**10,11-Dihydro-10,11-dihydroxycarbamazepine**

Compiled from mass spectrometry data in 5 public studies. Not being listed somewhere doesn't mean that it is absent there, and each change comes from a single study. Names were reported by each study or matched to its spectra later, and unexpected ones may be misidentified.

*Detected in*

• drinking water (microbial community) [1 study]
• coastal seawater (microbial community) [1 study]
• river water (microbial community) [1 study]

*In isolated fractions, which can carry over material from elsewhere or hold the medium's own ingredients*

• stromatolite barrage pool water, dissolved organic matter (microbial community) [1 study]
• coastal seawater, dissolved organic matter (microbial community) [1 study]